purA – Adenylosuccinate synthetase in Mycolicibacterium smegmatis

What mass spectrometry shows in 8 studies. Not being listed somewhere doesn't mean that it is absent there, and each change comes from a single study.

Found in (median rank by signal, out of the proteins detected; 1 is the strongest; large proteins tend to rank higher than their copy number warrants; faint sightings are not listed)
* cultured cells [rank 600 of 2800 (7 studies, 240 to 790)]

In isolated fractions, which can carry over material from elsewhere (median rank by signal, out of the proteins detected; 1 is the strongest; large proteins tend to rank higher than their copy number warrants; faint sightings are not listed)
* cultured cells, soluble fraction [rank 130 of 1600 (1 study)]
* cultured cells, ribosomes [rank 900 of 3100 (1 study)]

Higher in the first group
* cell lysates of Mycolicibacterium smegmatis mc2155 cultured in Sauton's medium without zinc supplementation; ΔaltRP deletion vs ΔaltRP complemented with the altRP operon, zinc-limited: 1.8-fold (n=5)